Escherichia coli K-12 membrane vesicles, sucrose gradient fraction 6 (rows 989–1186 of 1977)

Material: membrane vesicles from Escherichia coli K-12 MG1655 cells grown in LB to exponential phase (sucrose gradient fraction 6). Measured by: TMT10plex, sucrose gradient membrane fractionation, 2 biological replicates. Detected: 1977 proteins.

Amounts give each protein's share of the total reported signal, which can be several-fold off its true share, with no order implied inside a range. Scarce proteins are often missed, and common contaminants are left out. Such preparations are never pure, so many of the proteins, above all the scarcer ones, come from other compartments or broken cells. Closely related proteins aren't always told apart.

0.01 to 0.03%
aaaT L-amino acid N-acetyltransferase AaaT
actP Cation/acetate symporter ActP
acuI Probable acrylyl-CoA reductase AcuI
ade Adenine deaminase
adeP Adenine permease AdeP
aldB Aldehyde dehydrogenase B
alsA D-allose import ATP-binding protein AlsA
ampH D-alanyl-D-alanine-carboxypeptidase/endopeptidase AmpH
argS Arginine--tRNA ligase
aroB 3-dehydroquinate synthase
aroK Shikimate kinase 1
artM Arginine ABC transporter permease protein ArtM
artQ Arginine ABC transporter permease protein ArtQ
aspC Aspartate aminotransferase
betT High-affinity choline transport protein
birA Bifunctional ligase/repressor BirA
btsR Transcriptional regulatory protein BtsR
btuD Vitamin B12 import ATP-binding protein BtuD
chaA Sodium-potassium/proton antiporter ChaA
chbC PTS system N,N'-diacetylchitobiose-specific EIIC component
clsB Cardiolipin synthase B
clsC Cardiolipin synthase C
cra Catabolite repressor/activator
crl Sigma factor-binding protein Crl
csiE Stationary phase-inducible protein CsiE
csqR HTH-type transcriptional repressor CsqR
cusR Transcriptional regulatory protein CusR
cvrA K(+)/H(+) antiporter NhaP2
cysZ Sulfate transporter CysZ
ddlA D-alanine--D-alanine ligase A
deoC Deoxyribose-phosphate aldolase
dhaL PEP-dependent dihydroxyacetone kinase, ADP-binding subunit DhaL
dsbA Thiol:disulfide interchange protein DsbA
dusA tRNA-dihydrouridine(20/20a) synthase
elyC Envelope biogenesis factor ElyC
emrD Multidrug resistance protein D
erfK Probable L,D-transpeptidase ErfK/SrfK
fabF 3-oxoacyl-[acyl-carrier-protein] synthase 2
fabH Beta-ketoacyl-[acyl-carrier-protein] synthase III
fabR HTH-type transcriptional repressor FabR
fabY Probable acyltransferase FabY
fecD Fe(3+) dicitrate transport system permease protein FecD
fepC Ferric enterobactin transport ATP-binding protein FepC
fhuE Hydroxamate siderophore receptor FhuE
flgH Flagellar L-ring protein
fliM Flagellar motor switch protein FliM
fliP Flagellar biosynthetic protein FliP
frdD Fumarate reductase subunit D
fre NAD(P)H-flavin reductase
frsA Esterase FrsA
garP Probable galactarate/D-glucarate transporter GarP
gcvP Glycine dehydrogenase (decarboxylating)
gfcD Uncharacterized lipoprotein GfcD
gfcE Putative polysaccharide export protein GfcE
glmU Bifunctional protein GlmU
glnL Sensory histidine kinase/phosphatase NtrB
glrR Transcriptional regulatory protein GlrR
gltJ Glutamate/aspartate import permease protein GltJ
glyA Serine hydroxymethyltransferase
gpmA 2,3-bisphosphoglycerate-dependent phosphoglycerate mutase
grpE Protein GrpE
gsiC Glutathione transport system permease protein GsiC
gss Bifunctional glutathionylspermidine synthetase/amidase
hda DnaA regulatory inactivator Hda
hemW Heme chaperone HemW
hisB Histidine biosynthesis bifunctional protein HisB
holA DNA polymerase III subunit delta
holB DNA polymerase III subunit delta'
hyaB Hydrogenase-1 large chain
hypB Hydrogenase maturation factor HypB
ihfA Integration host factor subunit alpha
intA Prophage integrase IntA
ispH 4-hydroxy-3-methylbut-2-enyl diphosphate reductase
kbl 2-amino-3-ketobutyrate coenzyme A ligase
kch Voltage-gated potassium channel Kch
kdgK 2-dehydro-3-deoxygluconokinase
kdsA 2-dehydro-3-deoxyphosphooctonate aldolase
lplT Lysophospholipid transporter LplT
lptM LPS-assembly lipoprotein LptM
lpxC UDP-3-O-acyl-N-acetylglucosamine deacetylase
lsrR Transcriptional regulator LsrR
malQ 4-alpha-glucanotransferase
manY PTS system mannose-specific EIIC component
mdoC Glucans biosynthesis protein C
mepS Murein DD-endopeptidase MepS/Murein LD-carboxypeptidase
metI D-methionine transport system permease protein MetI
mlaC Intermembrane phospholipid transport system binding protein MlaC
mntH Divalent metal cation transporter MntH
mntP Probable manganese efflux pump MntP
modF ABC transporter ATP-binding protein ModF
mprA Transcriptional repressor MprA
murA UDP-N-acetylglucosamine 1-carboxyvinyltransferase
murE UDP-N-acetylmuramoyl-L-alanyl-D-glutamate--2,6-diaminopimelate ligase
nadR Trifunctional NAD biosynthesis/regulator protein NadR
nagB Glucosamine-6-phosphate deaminase
narI Respiratory nitrate reductase 1 gamma chain
narL Nitrate/nitrite response regulator protein NarL
narQ Nitrate/nitrite sensor protein NarQ
nfrB Bacteriophage adsorption protein B
nikC Nickel transport system permease protein NikC
nrdD Anaerobic ribonucleoside-triphosphate reductase
nrfA Cytochrome c-552
nuoE NADH-quinone oxidoreductase subunit E
nuoK NADH-quinone oxidoreductase subunit K
pbpG D-alanyl-D-alanine endopeptidase
pckA Phosphoenolpyruvate carboxykinase (ATP)
pdxH Pyridoxine/pyridoxamine 5'-phosphate oxidase
pepN Aminopeptidase N
pfkA ATP-dependent 6-phosphofructokinase isozyme 1
pgm Phosphoglucomutase
pheP Phenylalanine-specific permease
ppk Polyphosphate kinase
ppsR Phosphoenolpyruvate synthase regulatory protein
pqiA Intermembrane transport protein PqiA
prlC Oligopeptidase A
proQ RNA chaperone ProQ
pspA Phage shock protein A
pth Peptidyl-tRNA hydrolase
ptrA Protease 3
purC Phosphoribosylaminoimidazole-succinocarboxamide synthase
purL Phosphoribosylformylglycinamidine synthase
rapZ RNase adapter protein RapZ
rarA Replication-associated recombination protein A
recF DNA replication and repair protein RecF
recJ Single-stranded-DNA-specific exonuclease RecJ
rfbD dTDP-4-dehydrorhamnose reductase
rffH Glucose-1-phosphate thymidylyltransferase 2
rimJ [Ribosomal protein uS5]-alanine N-acetyltransferase
rlhA 23S rRNA 5-hydroxycytidine C2501 synthase
rlmE Ribosomal RNA large subunit methyltransferase E
rlmG Ribosomal RNA large subunit methyltransferase G
rnlA mRNA endoribonuclease toxin LS
rnpA Ribonuclease P protein component
rpsS Small ribosomal subunit protein uS19
rsmG Ribosomal RNA small subunit methyltransferase G
rsmH Ribosomal RNA small subunit methyltransferase H
rstA Transcriptional regulatory protein RstA
ruvB Holliday junction branch migration complex subunit RuvB
selB Selenocysteine-specific elongation factor
shiA Shikimate transporter
slmA Nucleoid occlusion factor SlmA
speG Spermidine N(1)-acetyltransferase
srkA Stress response kinase A
tcyL L-cystine transport system permease protein TcyL
tdh L-threonine 3-dehydrogenase
tehB Tellurite methyltransferase
thyA Thymidylate synthase
tktA Transketolase 1
tsaB tRNA threonylcarbamoyladenosine biosynthesis protein TsaB
tsgA Protein TsgA
tyrP Tyrosine-specific transport system
ubiD 3-octaprenyl-4-hydroxybenzoate carboxy-lyase
ubiG Ubiquinone biosynthesis O-methyltransferase
ubiK Ubiquinone biosynthesis accessory factor UbiK
udp Uridine phosphorylase
uidC Membrane-associated protein UidC
viaA Regulatory protein ViaA
wrbA NAD(P)H dehydrogenase (quinone)
yajO 1-deoxyxylulose-5-phosphate synthase YajO
ybaT Inner membrane transport protein YbaT
ybhR Probable multidrug ABC transporter permease YbhR
ybjJ Inner membrane protein YbjJ
ybjQ UPF0145 protein YbjQ
ycaL Metalloprotease YcaL
ycbJ Uncharacterized protein YcbJ
ycfL Uncharacterized protein YcfL
ycfP UPF0227 protein YcfP
ychO Uncharacterized protein YchO
yciA Acyl-CoA thioester hydrolase YciA
yciB Inner membrane-spanning protein YciB
yciO Uncharacterized protein YciO
ydeN Uncharacterized sulfatase YdeN
ydhK Uncharacterized transporter YdhK
yedE Probable transporter YedE
yeiS Uncharacterized protein YeiS
yejE Inner membrane ABC transporter permease protein YejE
yejK Nucleoid-associated protein YejK
yfbS Uncharacterized transporter YfbS
yfdC Inner membrane protein YfdC
yffR Uncharacterized protein YffR
ygdI Uncharacterized lipoprotein YgdI
ygfX Inner membrane protein YgfX
yggE Uncharacterized protein YggE
ygjP UTP pyrophosphatase
yhaH Inner membrane protein YhaH
yhiM Inner membrane protein YhiM
yhjV Inner membrane transport protein YhjV
yibH Inner membrane protein YibH
yicN Uncharacterized protein YicN
yidQ Uncharacterized protein YidQ
yjiA Zinc chaperone YjiA
yjjX Inosine/xanthosine triphosphatase
ykgF Uncharacterized electron transport protein YkgF
ykgG Uncharacterized protein YkgG
yoaE UPF0053 inner membrane protein YoaE
yobD UPF0266 membrane protein YobD
zraS Sensor histidine kinase ZraS
zupT Zinc transporter ZupT